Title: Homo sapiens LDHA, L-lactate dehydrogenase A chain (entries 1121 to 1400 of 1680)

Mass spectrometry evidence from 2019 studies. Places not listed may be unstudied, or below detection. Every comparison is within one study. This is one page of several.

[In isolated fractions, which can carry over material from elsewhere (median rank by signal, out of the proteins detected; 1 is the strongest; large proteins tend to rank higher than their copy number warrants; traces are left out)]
KG-1a cells, SMA-resistant membranes | #89 of 2700 (1 study)
spinal cord, synaptoneurosomes | #130 of 5500 (1 study)
leukocyte- and platelet-rich fibrin, culture medium | #55 of 900 (1 study)
H3255 cells, culture medium | #55 of 840 (1 study)
NLF cells, plasma membrane | #130 of 4300 (1 study)
MDS-L cells, nucleus | #95 of 2400 (1 study)
MIA PaCa-2 cells, membranes | #93 of 2300 (1 study)
endothelial cells, soluble fraction | #45 of 530 (1 study)
umbilical vein endothelial cells, mitochondria | #110 of 2900 (1 study)
CD4+ T cells, extracellular vesicles | #64 of 1000 (1 study)
trophectoderm stem cells, nanovesicles | #94 of 2100 (1 study)
PNT2 cells, membranes | #110 of 3000 (1 study)
hBMSC-TERT cells, culture medium | #28 of 180 (1 study)
white matter, extracellular vesicles | #120 of 3500 (1 study)
786-O cells, extracellular vesicles | #56 of 690 (1 study)
primary hepatocytes, culture medium | #63 of 870 (1 study)
U2OS cells, mitochondrial membranes | #130 of 3600 (1 study)
Jurkat cells, extracellular vesicles | #120 of 3100 (2 studies, 16 to 230)
HEK293T cells, lysosomes | #120 of 2700 (1 study)
iPSC-derived cardiac fibroblast matrix, decellularized extracellular matrix | #170 of 5700 (1 study)
umbilical vein endothelial cells, mitochondria (Homo sapiens with Acinetobacter baumannii) | #110 of 2600 (1 study)
KE-37 cells, centrosomes | #120 of 3000 (1 study)
aorta, heparin cation exchange peak | #99 of 1900 (1 study)
amniotic fluid, extracellular vesicles | #130 of 3400 (3 studies, 120 to 130)
MT-2 cells, culture medium (Homo sapiens with human T-lymphotropic virus 1) | #66 of 830 (1 study)
Jurkat cells, SMA-resistant membranes | #89 of 1500 (1 study)
IMR-5 cells, plasma membrane | #160 of 4500 (1 study)
aorta, anion exchange late peak | #81 of 1200 (1 study)
H1703 cells, culture medium | #78 of 1100 (1 study)
LN-308 cells, culture medium | #77 of 1100 (1 study)
HUVEC, extracellular vesicles (Homo sapiens with Zika virus) | #61 of 660 (1 study)
Expi293F cells, extracellular vesicles | #130 of 2900 (1 study)
keratinocytes, integrin adhesion complexes | #92 of 1500 (1 study)
MRC-5 cells, extracellular vesicles | #72 of 860 (2 studies, 61 to 82)
HCT116 cells, extracellular vesicles | #86 of 1200 (2 studies, 24 to 150)
hippocampus, RIPA buffer extract | #160 of 4200 (1 study)
skin, cellular extract | #97 of 1500 (1 study)
PC-3 cells, membranes | #170 of 4600 (1 study)
placental mesenchymal stromal cells, extracellular vesicles | #76 of 880 (1 study)
amniotic mesenchymal stem cells, culture medium | #80 of 970 (1 study)
pancreatic cancer cell lines, cell surface | #150 of 3600 (1 study)
HL-60 cells, SMA-resistant membranes | #97 of 1400 (1 study)
NB-EBC1 cells, plasma membrane | #190 of 5000 (1 study)
frontal cortex, high-speed pellet | #88 of 1100 (1 study)
lung microvascular endothelial cells, culture medium | #46 of 300 (1 study)
HEK293T cells, microsomes | #210 of 6400 (1 study)
mesenchymal stem cells, culture medium | #83 of 950 (1 study)
U937-derived macrophages, culture medium | #36 of 180 (1 study)
HEK293 cells, nucleoplasm | #160 of 3700 (2 studies, 46 to 280)
granulosa cells, culture medium | #25 of 85 (1 study)
NGP cells, plasma membrane | #200 of 5500 (1 study)
IMR-90 cells, culture medium | #45 of 270 (1 study)
brain microvascular endothelial cells, extracellular vesicles | #110 of 1500 (3 studies, 51 to 250)
ARPE-19 cells, early endosomes | #140 of 2600 (1 study)
K562 cells, mitochondria insoluble fraction | #140 of 2700 (1 study)
cardiac fibroblasts, culture medium | #36 of 160 (1 study)
MHCC97L cells, extracellular vesicles | #110 of 1500 (1 study)
retina, extracellular vesicles | #100 of 1300 (1 study)
regulatory T cells, extracellular vesicles | #83 of 840 (1 study)
monocyte-derived macrophages, culture medium | #89 of 930 (1 study)
CD8+ T cells, extracellular vesicles | #71 of 580 (1 study)
A3.01 cells, extracellular vesicles | #82 of 770 (1 study)
colorectal cancer organoids, culture medium | #180 of 3700 (1 study)
fibroblasts, culture medium | #68 of 510 (2 studies, 64 to 71)
SH-SY5Y cells, plasma membrane | #200 of 4600 (1 study)
aorta, whole extract | #110 of 1200 (1 study)
neutrophils, neutrophil extracellular traps | #62 of 400 (2 studies, 35 to 88)
appendix, lysosome-enriched fraction | #140 of 2100 (1 study)
RL95-2 cells, extracellular vesicles | #120 of 1400 (1 study)
MDA-MB-231 cells, perchloric acid-soluble fraction | #74 of 540 (1 study)
kidney machine perfusate, depleted of abundant proteins | #78 of 600 (1 study)
HCC4011 cells, culture medium | #93 of 850 (1 study)
articular cartilage explants, culture medium | #68 of 460 (1 study)
atherosclerotic plaque, culture medium | #71 of 470 (1 study)
middle frontal gyrus, membranes | #140 of 1700 (1 study)
saliva, extracellular vesicles | #86 of 660 (3 studies, 73 to 160)
aortic valve, extracellular vesicles | #100 of 900 (1 study)
HAP1 cells, mitochondria | #180 of 2700 (1 study)
kidney organoids, cellular fraction | #220 of 4100 (1 study)
platelets, secretome | #150 of 1900 (1 study)
K562 cells, extracellular vesicles | #140 of 1700 (2 studies, 140 to 150)
AGS cells, extracellular vesicles (Homo sapiens with Helicobacter pylori) | #140 of 1600 (1 study)
lens, urea-insoluble fraction | #70 of 400 (1 study)
podocytes, integrin adhesion complexes | #58 of 280 (1 study)
HCA2 fibroblasts, cytosol | #61 of 300 (1 study)
metastatic melanoma tissue, extracellular vesicles | #280 of 6000 (1 study)
BxPC-3 cells, extracellular vesicles (Homo sapiens with Rattus norvegicus) | #110 of 960 (1 study)
blood vessel organoids, secretome | #80 of 510 (1 study)
HCC4018 cells, culture medium | #140 of 1500 (1 study)
engineered vascular tissue, ECM-enriched extract (guanidine) | #320 of 7800 (1 study)
cerebral cortex, synaptosomes | #100 of 840 (1 study)
HepaRG cells, culture medium | #58 of 260 (1 study)
PANC-1 cells, culture medium | #160 of 2000 (2 studies, 14 to 310)
HEK293T cells, extracellular vesicles | #180 of 2300 (4 studies, 140 to 280)
SH-SY5Y cells, extracellular neuromelanin-like granules | #160 of 1900 (1 study)
brain, extracellular matrix | #130 of 1200 (1 study)
angular gyrus, sarkosyl-insoluble fraction | #320 of 7500 (1 study)
K562 cells, lysosomal insoluble fraction | #220 of 3600 (1 study)
T cells, extracellular vesicles | #87 of 560 (1 study)
aorta, anion exchange early peak | #130 of 1200 (1 study)
BEAS-2B cells, nucleus | #220 of 3600 (1 study)
brain white matter, myelin | #250 of 4600 (1 study)
MIHA cells, extracellular vesicles | #160 of 1800 (1 study)
AC16 cells, extracellular vesicles | #170 of 2000 (1 study)
MDA-MB-231 cells, cell surface | #80 of 450 (1 study)
adipocytes, mitochondria | #170 of 2000 (1 study)
Caco-2 cells, membranes | #200 of 2600 (1 study)
adipose-derived stem cells, culture medium | #100 of 700 (1 study)
H1299 cells, extracellular vesicles | #98 of 640 (1 study)
breast fibroblasts, extracellular vesicles | #130 of 1100 (1 study)
MCF7 cells, cytosol | #110 of 810 (1 study)
circulating angiogenic cells, culture medium | #130 of 1100 (1 study)
naive pluripotent stem cells, chromatin | #290 of 5600 (1 study)
liver, microsomes | #240 of 3800 (1 study)
SK-MEL-147 cells, extracellular vesicles | #88 of 500 (1 study)
parietal cortex, extracellular matrix | #97 of 590 (1 study)
platelets, extracellular vesicles | #96 of 570 (2 studies, 94 to 99)
cancer-associated myofibroblasts, culture medium | #130 of 1000 (1 study)
substantia nigra pars compacta, neuromelanin granules | #140 of 1200 (1 study)
urine, extracellular vesicles | #150 of 1300 (10 studies, middle half 93 to 230)
H69AR cells, membranes | #120 of 830 (1 study)
L363 cells, cell surface | #220 of 3000 (1 study)
MT-2 cells, extracellular vesicles (Homo sapiens with human T-lymphotropic virus 1) | #97 of 570 (1 study)
wound fluid, peptide fraction (<30 kDa filtrate) | #120 of 840 (1 study)
K562 cells, SMA-resistant membranes | #110 of 710 (1 study)
cerebral cortex, synaptoneurosomes | #300 of 5400 (1 study)
skin fibroblasts, extracellular vesicles | #94 of 520 (1 study)
SupT1 cells, virions (Homo sapiens with Human immunodeficiency virus 1) | #80 of 370 (1 study)
dermis, salt-extractable matrix | #100 of 640 (1 study)
16HBE14o- cells, microvesicles | #260 of 3800 (1 study)
SH-SY5Y cells, mitochondria | #230 of 3000 (1 study)
angular gyrus, Sarkosyl-soluble fraction | #270 of 4000 (1 study)
carotid atherosclerotic plaque, extracellular vesicles | #130 of 980 (2 studies, 120 to 140)
trophectoderm stem cells, cell surface | #140 of 1000 (1 study)
U-87 MG cells, extracellular vesicles | #64 of 210 (1 study)
pancreatic cancer cell lines, nucleus | #230 of 2800 (1 study)
NALM-6 cells, SMA-resistant membranes | #110 of 580 (1 study)
HIPEC cells, extracellular vesicles (Homo sapiens with Human betaherpesvirus 5) | #210 of 2300 (1 study)
glomerulus, cellular fraction | #210 of 2300 (1 study)
skeletal muscle, mitochondria-enriched fraction | #150 of 1100 (1 study)
HEK293F cells, sucrose cushion pellet | #200 of 2000 (1 study)
Huh7 cells, cytoplasm | #340 of 5700 (1 study)
prefrontal cortex, small extracellular vesicles | #100 of 510 (1 study)
melanoma cells, 80S monosomes | #73 of 250 (1 study)
RPE-1 cells, culture medium | #95 of 410 (1 study)
KM12L4a cells, culture medium | #250 of 2700 (1 study)
N/TERT keratinocytes, culture medium | #130 of 740 (1 study)
liver, low-speed pellet | #280 of 3600 (1 study)
SK-BR-3 cells, membranes | #240 of 2500 (1 study)
fetal cortex cerebroids, insoluble extracellular matrix fraction | #240 of 2500 (1 study)
frontal cortex, sarkosyl-insoluble fraction | #220 of 2100 (1 study)
cerebrospinal fluid, bead-enriched fraction | #150 of 880 (1 study)
BxPC-3 cells, culture medium | #250 of 2600 (1 study)
placenta, culture medium | #95 of 360 (1 study)
iPSC-derived motor neurons, synaptosomes | #290 of 3300 (1 study)
salivary pellicle, pellicle | #110 of 450 (1 study)
HEK293F cells, microsomes | #300 of 3500 (1 study)
cardiac progenitor cells, extracellular vesicles | #160 of 960 (2 studies, 120 to 200)
HCT116 cells, membranes | #280 of 3100 (2 studies, 82 to 490)
skin, amyloid fibril extract | #220 of 1900 (1 study)
HEK293 cells, nucleus | #180 of 1200 (1 study)
primary NK cells, extracellular vesicles | #220 of 1700 (1 study)
HEK293 cells, mitochondria | #300 of 3100 (6 studies, 69 to 410)
lung, insoluble fraction | #200 of 1400 (1 study)
gastric mucus, mucus | #170 of 970 (1 study)
KU812 cells, RNA-binding proteome | #200 of 1400 (1 study)
SK-OV-3 cells, extracellular vesicles | #190 of 1200 (1 study)
blood plasma, depleted of abundant proteins | #220 of 1600 (11 studies, middle half 200 to 320)
ascites, extracellular vesicles | #220 of 1600 (2 studies, 170 to 280)
fibroblasts, mitochondria | #270 of 2300 (1 study)
ARPE-19 cells, late endosomes | #270 of 2400 (1 study)
cerebral cortex, sarkosyl-insoluble fraction | #240 of 1800 (1 study)
HIPEC cells, extracellular vesicles | #260 of 2200 (1 study)
osteochondral explant culture medium, culture medium | #120 of 450 (1 study)
K562 cells, mitochondria soluble fraction | #270 of 2200 (1 study)
IMR-90 cells, lysosomes | #210 of 1300 (1 study)
HCT116 cells, nucleus | #350 of 3500 (3 studies, 56 to 440)
natural killer cells, extracellular vesicles | #160 of 700 (1 study)
N/TERT keratinocytes, cell surface | #320 of 2800 (1 study)
myoblasts, membranes | #330 of 3000 (1 study)
pancreatic stellate cells, cell surface | #250 of 1800 (1 study)
vascular smooth muscle cells, extracellular matrix | #130 of 480 (1 study)
MM.1S cells, cell surface | #330 of 2900 (1 study)
liver, RIPA-insoluble fraction | #250 of 1600 (1 study)
monocyte-derived macrophages, cell surface | #190 of 890 (1 study)
K562 cells, lysosomes | #390 of 3700 (1 study)
MOLM-13 cells, mitochondria | #290 of 2100 (1 study)
RPE1 cells, chromatin | #440 of 4600 (1 study)
fibroblasts, organelles (Homo sapiens with Murine respirovirus) | #530 of 6700 (1 study)
Kelly cells, plasma membrane | #380 of 3400 (1 study)
RPE1 cells, DNA-protein cross-links | #310 of 2200 (1 study)
omentum, extracellular matrix | #180 of 730 (1 study)
stomach, ultrafiltrate below 10 kDa | #270 of 1700 (1 study)
cerebrospinal fluid, extracellular vesicles | #200 of 880 (2 studies, 140 to 260)
seminal plasma, extracellular vesicles | #320 of 2200 (1 study)
HEK293F cells, nucleus | #490 of 5100 (1 study)
bronchoalveolar lavage fluid, depleted of abundant proteins | #280 of 1700 (1 study)
brain, sarkosyl-insoluble fraction | #340 of 2500 (1 study)
liver, mitochondria | #160 of 520 (1 study)
MDA-MB-231 cells, mitochondria | #310 of 2100 (1 study)
MDA-MB-231 cells, nucleus | #470 of 4600 (1 study)
AGS cells, extracellular vesicles | #270 of 1400 (1 study)
SK-N-AS cells, plasma membrane | #470 of 4400 (1 study)
blood plasma, extracellular vesicles | #220 of 930 (7 studies, 87 to 390)
RPMI 8226 cells, cell surface | #360 of 2600 (2 studies, 250 to 480)
HL-60 cells, nucleus | #310 of 1900 (1 study)
cingulate gyrus, sarkosyl-insoluble fraction | #240 of 1100 (1 study)
HEK293 cells, extracellular vesicles | #200 of 770 (1 study)
cerebral organoids, extracellular vesicles | #260 of 1300 (1 study)
MCF7 cells, nucleus | #240 of 980 (1 study)
endometrial tumor, extracellular vesicles | #230 of 900 (1 study)
bone marrow, extracellular vesicles | #240 of 950 (1 study)
placenta, extracellular matrix | #260 of 1100 (1 study)
kidney organoids, extracellular matrix | #470 of 3500 (1 study)
substantia nigra, synaptosomes | #260 of 1100 (1 study)
H1299 cells, nuclear inclusions | #460 of 3300 (1 study)
fetal cortex cerebroids, soluble ECM fraction | #430 of 2800 (1 study)
IMR-90 cells, insoluble fraction | #690 of 7300 (1 study)
NB-19 cells, culture medium | #220 of 750 (1 study)
breast adipose tissue, extracellular vesicles | #390 of 2300 (1 study)
K562 cells, mitochondria | #470 of 3100 (1 study)
HF-TERT fibroblasts, cell surface (Homo sapiens with human cytomegalovirus) | #340 of 1700 (1 study)
red blood cells, membranes | #280 of 1100 (1 study)
virions (Zaire ebolavirus with Homo sapiens) | #490 of 3300 (1 study)
U2OS cells, microtubule-enriched residue | #450 of 2800 (1 study)
caudate nucleus, extracellular vesicles | #250 of 840 (1 study)
AMO-1 cells, cell surface | #440 of 2600 (3 studies, 37 to 470)
HEK293T cells, mitochondria | #470 of 2800 (3 studies, 260 to 490)
Jurkat cells, nucleus | #400 of 1900 (1 study)
NCCIT cells, membranes | #530 of 3400 (1 study)
MRC-5 cells, membranes | #390 of 1800 (2 studies, 240 to 540)
NCI-H358 tumoroids, extracellular matrix extract | #460 of 2500 (1 study)
HCT116 cells, mitochondria | #490 of 2700 (1 study)
U2OS cells, mitochondria | #430 of 2100 (1 study)
JEG-3 cells, extracellular vesicles (Homo sapiens with Zika virus) | #380 of 1600 (1 study)
HepG2 cells, mitochondria | #390 of 1700 (1 study)
RPE-1 cells, cell-derived extracellular matrix | #340 of 1200 (1 study)
T47D cells, mitochondria | #450 of 2100 (1 study)
kidney tubulointerstitium, cellular fraction | #450 of 2000 (1 study)
HEK293 cells, polysome fractions 9-10 | #550 of 2900 (1 study)
foreskin fibroblasts, nucleus | #760 of 4500 (1 study)
cerebral cortex, microvessels | #970 of 6100 (1 study)
plasma cells, cell surface | #740 of 3500 (1 study)
HEK293 cells, exported nanoparticle-condensate complexes | #670 of 2500 (1 study)
retinal pigment epithelium, mitochondria-enriched fraction | #860 of 4100 (1 study)
lung adenocarcinoma cell lines, membranes | #630 of 2200 (1 study)
SH-SY5Y cells, cell surface | #650 of 2300 (1 study)
RS4;11 cells, cell surface | #720 of 2600 (1 study)
ARH-77 cells, cell surface | #740 of 2500 (1 study)
iPSC-derived cortical neurons, insoluble fraction | #880 of 3200 (1 study)
HEK293 cells, Sarkosyl-soluble fraction | #920 of 3300 (1 study)

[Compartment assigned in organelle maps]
cytosol | U2OS cells, NCI-H2009 cells, HFFF2 cells, HEK293 cells, SGBS adipocytes, SGBS preadipocytes, THP-1 cells, iNeurons, HaCaT cells, CFBE41o- cells, A549 cells
cytoplasm | MRC-5 cells, fibroblasts, liver, HCT116 cells

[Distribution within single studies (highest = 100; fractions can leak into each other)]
kidney cancer cell lines 100, thyroid cancer cells 85, skin cancer cell lines 66, pleura cancer cell lines 59, down to biliary tract cancer cell lines 26
SK-BR-3 cells 100, HCC1569 cells 91, LCC2 cells 85, HCC1187 cells 72, down to HCC70 cells 47
HCC38 cells 100, SUM149PT cells 75, MDA-MB-157 cells 73, BT-20 cells 71, down to T47D cells 45
SUM185PE cells 100, MDA-MB-231 cells 84, MDA-MB-453 cells 64, BT-549 cells 57, down to HCC1937 cells 42
foreskin fibroblasts 100, induced pluripotent stem cells 38, embryoid bodies 31
RKO cells 100, HT-29 cells 94, induced pluripotent stem cells 46
foreskin fibroblasts 100, embryoid bodies 63, embryonic stem cells 45
foreskin fibroblasts 100, embryonic stem cells 38, embryoid bodies 21
RS4;11 cells cell surface 100, REH cells cell surface 84, SUP-B15 cells cell surface 76, EBV B lymphoblastoid cells cell surface 70, down to SEM cells cell surface 49
OCI-AML2 cells 100, MOLM-13 cells 100, SKM-1 cells 92, KG-1a cells 90, down to ML-2 cells 27
MDA-MB-231 cells extracellular vesicles 100, MDA-MB-453 cells extracellular vesicles 93, MCF7 cells extracellular vesicles 31, ZR-75 cells extracellular vesicles 26
COR-L24 cells 100, KYSE-270 cells 79, TT cells 68, SU.86.86 cells 45
AsPC-1 cells 100, Hs 766T cells 66, MIA PaCa-2 cells 47, PL45 cells 47
HFE cells 100, MKN cells 80, NUGC cells 49
fractions of trophectoderm stem cells: whole 100, extracellular vesicles 96, nanovesicles 22
adipocytes 100, white adipose tissue 65, stromal vascular fraction 33
HLE cells 100, HLF cells 91, SNU-387 cells 74, HepG2 cells 61, down to Hep3B cells 30
NCI-H1975 cells 100, A431 cells 53, BLM cells 52, NCI-H2030 cells 40, down to MCF7 cells 15
MM.1S cells extracellular vesicles 100, U266 cells extracellular vesicles 67, H929 cells extracellular vesicles 27
AsPC-1 cells 100, SW1990 cells 85, Panc 10.05 cells 66, MIA PaCa-2 cells 61, down to PANC-1 cells 25
HLE cells 100, HLF cells 90, PH5CM-LTb1 cells 85, PH5CH-LTm cells 84, down to Hep3B cells 30
GIN28 cells 100, GIN31 cells 62, astrocytes 50, GIN8 cells 31
GIN28 cells membranes 100, GIN31 cells membranes 36, astrocytes membranes 32, GIN8 cells membranes 23
SK-OV-3 cells 100, ES-2 cells 48, JHOC-5 cells 43, OVSAHO cells 41, down to KURAMOCHI cells 19
red blood cells 100, reticulocytes 46, bone marrow reticulocytes 27
gastric tumor stroma 100, gastric tumor tissue immune cells 64, gastric tumor tissue 50
fractions of DiFi cells: extracellular vesicles 100, heavy extracellular vesicles 35, non-vesicular fraction 9